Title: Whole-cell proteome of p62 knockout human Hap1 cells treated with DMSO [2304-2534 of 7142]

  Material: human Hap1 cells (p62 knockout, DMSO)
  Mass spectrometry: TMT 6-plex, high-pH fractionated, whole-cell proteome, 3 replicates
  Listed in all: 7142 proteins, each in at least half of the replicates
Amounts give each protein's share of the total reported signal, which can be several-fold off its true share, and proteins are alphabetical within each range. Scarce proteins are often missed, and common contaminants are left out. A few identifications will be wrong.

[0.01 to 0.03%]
  AAGAB (Alpha- and gamma-adaptin-binding protein p34)
  ABCB10 (ATP-binding cassette sub-family B member 10, mitochondrial)
  ACAP2 (Arf-GAP with coiled-coil, ANK repeat and PH domain-containing protein 2)
  AGO2 (Protein argonaute-2)
  AIDA (Axin interactor, dorsalization-associated protein)
  AMPD2 (AMP deaminase 2)
  ANKRD11 (Ankyrin repeat domain-containing protein 11)
  ANO10 (Anoctamin-10)
  APRT (Adenine phosphoribosyltransferase)
  ARMC8 (Armadillo repeat-containing protein 8)
  ASPM (Abnormal spindle-like microcephaly-associated protein)
  ASRGL1 (Isoaspartyl peptidase/L-asparaginase)
  ATP6AP2 (Renin receptor)
  ATP6V1E1 (V-type proton ATPase subunit E 1)
  BAIAP2 (BAR/IMD domain-containing adapter protein 2)
  BDH2 (Dehydrogenase/reductase SDR family member 6)
  BLM (RecQ-like DNA helicase BLM)
  BLVRB (Flavin reductase (NADPH))
  BROX (BRO1 domain-containing protein BROX)
  BUB1 (Mitotic checkpoint serine/threonine-protein kinase BUB1)
  BUD31 (Protein BUD31 homolog)
  C11orf98 (Uncharacterized protein C11orf98)
  C19orf47 (Uncharacterized protein C19orf47)
  CAB39 (Calcium-binding protein 39)
  CBR1 (Carbonyl reductase [NADPH] 1)
  CCDC25 (Coiled-coil domain-containing protein 25)
  CCNH (Cyclin-H)
  CCNT1 (Cyclin-T1)
  CD59 (CD59 glycoprotein)
  CDK4 (Cyclin-dependent kinase 4)
  CENPC (Centromere protein C)
  CHMP2B (Charged multivesicular body protein 2b)
  CLPP (ATP-dependent Clp protease proteolytic subunit, mitochondrial)
  CMBL (Carboxymethylenebutenolidase homolog)
  CMTR1 (Cap-specific mRNA (nucleoside-2'-O-)-methyltransferase 1)
  COPS5 (COP9 signalosome complex subunit 5)
  CUL5 (Cullin-5)
  DCTPP1 (dCTP pyrophosphatase 1)
  DDRGK1 (DDRGK domain-containing protein 1)
  DDX49 (Probable ATP-dependent RNA helicase DDX49)
  DDX52 (Probable ATP-dependent RNA helicase DDX52)
  DHX57 (Putative ATP-dependent RNA helicase DHX57)
  DMAP1 (DNA methyltransferase 1-associated protein 1)
  DNAJB6 (DnaJ homolog subfamily B member 6)
  DPM1 (Dolichol-phosphate mannosyltransferase subunit 1)
  DR1 (Protein Dr1)
  DST (Dystonin)
  DTYMK (Thymidylate kinase)
  EARS2 (Nondiscriminating glutamyl-tRNA synthetase EARS2, mitochondrial)
  ECI1 (Enoyl-CoA delta isomerase 1, mitochondrial)
  EFHD2 (EF-hand domain-containing protein D2)
  EHBP1 (EH domain-binding protein 1)
  EHMT2 (Histone-lysine N-methyltransferase EHMT2)
  EIF4E (Eukaryotic translation initiation factor 4E)
  EMC8 (ER membrane protein complex subunit 8)
  EPN1 (Epsin-1)
  EXOC8 (Exocyst complex component 8)
  FDXR (NADPH:adrenodoxin oxidoreductase, mitochondrial)
  FRA10AC1 (Protein FRA10AC1)
  GADD45GIP1 (Large ribosomal subunit protein mL64)
  GALK1 (Galactokinase)
  GALNT1 (Polypeptide N-acetylgalactosaminyltransferase 1)
  GAR1 (H/ACA ribonucleoprotein complex subunit 1)
  GCLC (Glutamate--cysteine ligase catalytic subunit)
  GET3 (ATPase GET3)
  GINS4 (DNA replication complex GINS protein SLD5)
  GPD1L (Glycerol-3-phosphate dehydrogenase 1-like protein)
  GSK3B (Glycogen synthase kinase-3 beta)
  GTPBP1 (GTP-binding protein 1)
  GYG1 (Glycogenin-1)
  H2AZ2/H2AZ1 (Histone H2A.V)
  HAUS6 (HAUS augmin-like complex subunit 6)
  HEBP1 (Heme-binding protein 1)
  HGH1 (Protein HGH1 homolog)
  HMBS (Porphobilinogen deaminase)
  HMGA2 (High mobility group protein HMGI-C)
  HNRNPLL (Heterogeneous nuclear ribonucleoprotein L-like)
  HPF1 (Histone PARylation factor 1)
  IFIT5 (Interferon-induced protein with tetratricopeptide repeats 5)
  IFT74 (Intraflagellar transport protein 74 homolog)
  IGF2BP2 (Insulin-like growth factor 2 mRNA-binding protein 2)
  INPPL1 (Phosphatidylinositol 3,4,5-trisphosphate 5-phosphatase 2)
  IRF2BP1 (Interferon regulatory factor 2-binding protein 1)
  ISCU (Iron-sulfur cluster assembly enzyme ISCU)
  KNL1 (Outer kinetochore KNL1 complex subunit KNL1)
  KRT8 (Keratin, type II cytoskeletal 8)
  LAMB1 (Laminin subunit beta-1)
  LSM14B (Protein LSM14 homolog B)
  LSM6 (U6 snRNA-associated Sm-like protein LSm6)
  LTV1 (Protein LTV1 homolog)
  M6PR (Cation-dependent mannose-6-phosphate receptor)
  MACROH2A2 (Core histone macro-H2A.2)
  MAD2L1 (Mitotic spindle assembly checkpoint protein MAD2A)
  MAN2A1 (Alpha-mannosidase 2)
  MAP2K1 (Dual specificity mitogen-activated protein kinase kinase 1)
  MIPEP (Mitochondrial intermediate peptidase)
  MKLN1 (Muskelin)
  MOB1A (MOB kinase activator 1A)
  MPDZ (Multiple PDZ domain protein)
  MRPL47 (Large ribosomal subunit protein uL29m)
  MRPS18B (Small ribosomal subunit protein mS40)
  MRPS22 (Small ribosomal subunit protein mS22)
  MRPS30 (Large ribosomal subunit protein mL65)
  MRPS5 (Small ribosomal subunit protein uS5m)
  MSI1 (RNA-binding protein Musashi homolog 1)
  MSTO1 (Protein misato homolog 1)
  MTHFD2 (Bifunctional methylenetetrahydrofolate dehydrogenase/cyclohydrolase, mitochondrial)
  MTX1 (Metaxin-1)
  NCS1 (Neuronal calcium sensor 1)
  NDUFV1 (NADH dehydrogenase [ubiquinone] flavoprotein 1, mitochondrial)
  NEO1 (Neogenin)
  NHP2 (H/ACA ribonucleoprotein complex subunit 2)
  NHSL1 (NHS-like protein 1)
  NKAP (NF-kappa-B-activating protein)
  NMD3 (60S ribosomal export protein NMD3)
  NOTCH2 (Neurogenic locus notch homolog protein 2)
  NPC1 (NPC intracellular cholesterol transporter 1)
  NT5C3A (Cytosolic 5'-nucleotidase 3A)
  NUCKS1 (Nuclear ubiquitous casein and cyclin-dependent kinase substrate 1)
  NUP35 (Nucleoporin NUP35)
  OGFOD1 (Prolyl 3-hydroxylase OGFOD1)
  ORC2 (Origin recognition complex subunit 2)
  OTUD6B (Deubiquitinase OTUD6B)
  OXA1L (Mitochondrial inner membrane protein OXA1L)
  OXSR1 (Serine/threonine-protein kinase OSR1)
  PBXIP1 (Pre-B-cell leukemia transcription factor-interacting protein 1)
  PCYOX1 (Prenylcysteine oxidase 1)
  PCYT1A (Choline-phosphate cytidylyltransferase A)
  PELO (Protein pelota homolog)
  PEX19 (Peroxisomal biogenesis factor 19)
  PFDN1 (Prefoldin subunit 1)
  PGP (Glycerol-3-phosphate phosphatase)
  PHAX (Phosphorylated adapter RNA export protein)
  PI4K2A (Phosphatidylinositol 4-kinase type 2-alpha)
  PI4KA (Phosphatidylinositol 4-kinase alpha)
  PICALM (Phosphatidylinositol-binding clathrin assembly protein)
  PIH1D1 (PIH1 domain-containing protein 1)
  PINX1 (PIN2/TERF1-interacting telomerase inhibitor 1)
  PKN1 (Serine/threonine-protein kinase N1)
  PLCB3 (1-phosphatidylinositol 4,5-bisphosphate phosphodiesterase beta-3)
  PLEKHA7 (Pleckstrin homology domain-containing family A member 7)
  PLXNA1 (Plexin-A1)
  PMVK (Phosphomevalonate kinase)
  PNO1 (RNA-binding protein PNO1)
  POGLUT2 (Protein O-glucosyltransferase 2)
  POGZ (Pogo transposable element with ZNF domain)
  POLR2E (DNA-directed RNA polymerases I, II, and III subunit RPABC1)
  POLR3B (DNA-directed RNA polymerase III subunit RPC2)
  POLR3C (DNA-directed RNA polymerase III subunit RPC3)
  PPP2R5E (Serine/threonine-protein phosphatase 2A 56 kDa regulatory subunit epsilon isoform)
  PPP3R1 (Calcineurin subunit B type 1)
  PPP6C (Serine/threonine-protein phosphatase 6 catalytic subunit)
  PRCC (Proline-rich protein PRCC)
  PRKAA1 (5'-AMP-activated protein kinase catalytic subunit alpha-1)
  PRPSAP1 (Phosphoribosyl pyrophosphate synthase-associated protein 1)
  PSMB4 (Proteasome subunit beta type-4)
  PTDSS1 (Phosphatidylserine synthase 1)
  PTK2 (Focal adhesion kinase 1)
  RAB5A (Ras-related protein Rab-5A)
  RABGAP1 (Rab GTPase-activating protein 1)
  RALB (Ras-related protein Ral-B)
  RBM3 (RNA-binding protein 3)
  RBPJ (Recombining binding protein suppressor of hairless)
  REEP4 (Receptor expression-enhancing protein 4)
  REEP5 (Receptor expression-enhancing protein 5)
  RIOX2 (Ribosomal oxygenase 2)
  ROCK1 (Rho-associated protein kinase 1)
  RPA2 (Replication protein A 32 kDa subunit)
  RPAP2 (Putative RNA polymerase II subunit B1 CTD phosphatase RPAP2)
  RPL7L1 (Ribosomal protein uL30-like)
  RRP7A (Ribosomal RNA-processing protein 7 homolog A)
  S100A11 (Protein S100-A11)
  S100A13 (Protein S100-A13)
  SAPCD2 (Suppressor APC domain-containing protein 2)
  SCAF8 (SR-related and CTD-associated factor 8)
  SELENOS (Selenoprotein S)
  SF3B6 (Splicing factor 3B subunit 6)
  SLC25A1 (Tricarboxylate transport protein, mitochondrial)
  SLC25A19 (Mitochondrial thiamine pyrophosphate carrier)
  SLC2A1 (Solute carrier family 2, facilitated glucose transporter member 1)
  SLC30A1 (Proton-coupled zinc antiporter SLC30A1)
  SLC33A1 (Acetyl-coenzyme A transporter 1)
  SLC39A14 (Metal cation symporter ZIP14)
  SLC7A3 (Cationic amino acid transporter 3)
  SLFN11 (Schlafen family member 11)
  SLIRP (SRA stem-loop-interacting RNA-binding protein, mitochondrial)
  SNX17 (Sorting nexin-17)
  SOD1 (Superoxide dismutase [Cu-Zn])
  SPAG7 (Sperm-associated antigen 7)
  SPC24 (Kinetochore protein Spc24)
  SRFBP1 (Serum response factor-binding protein 1)
  SRGAP2 (SLIT-ROBO Rho GTPase-activating protein 2)
  STRN3 (Striatin-3)
  STX2 (Syntaxin-2)
  SYNJ2BP (Synaptojanin-2-binding protein)
  TACC1 (Transforming acidic coiled-coil-containing protein 1)
  TBCE (Tubulin-specific chaperone E)
  THOC3 (THO complex subunit 3)
  TIMM23/TIMM23B (Mitochondrial import inner membrane translocase subunit Tim23)
  TKFC (Triokinase/FMN cyclase)
  TMA16 (Translation machinery-associated protein 16)
  TMEM192 (Transmembrane protein 192)
  TMEM201 (Transmembrane protein 201)
  TMEM30A (Cell cycle control protein 50A)
  TMF1 (TATA element modulatory factor)
  TRIM24 (Transcription intermediary factor 1-alpha)
  TRMT1L (tRNA (guanine(27)-N(2))-dimethyltransferase)
  TUBB8 (Tubulin beta-8 chain)
  UBFD1 (Ubiquitin domain-containing protein UBFD1)
  UBQLN2 (Ubiquilin-2)
  UFD1 (Ubiquitin recognition factor in ER-associated degradation protein 1)
  UQCRB (Cytochrome b-c1 complex subunit 7)
  USP8 (Ubiquitin carboxyl-terminal hydrolase 8)
  UTP23 (rRNA-processing protein UTP23 homolog)
  VTA1 (Vacuolar protein sorting-associated protein VTA1 homolog)
  WASHC2A (WASH complex subunit 2A)
  WDR77 (Methylosome protein WDR77)
  WFS1 (Wolframin)
  XIAP (E3 ubiquitin-protein ligase XIAP)
  XRCC1 (DNA repair protein XRCC1)
  XXYLT1 (Xyloside xylosyltransferase 1)
  YARS2 (Tyrosine--tRNA ligase, mitochondrial)
  YTHDC2 (3'-5' RNA helicase YTHDC2)
  ZC3HC1 (Zinc finger C3HC-type protein 1)
  ZDHHC5 (Palmitoyltransferase ZDHHC5)
  ZFAND5 (AN1-type zinc finger protein 5)
  ZNF280C (Zinc finger protein 280C)
  ZNF292 (Zinc finger protein 292)
  ZNF462 (Zinc finger protein 462)
  ZNF800 (Zinc finger protein 800)
  ZZEF1 (Zinc finger ZZ-type and EF-hand domain-containing protein 1)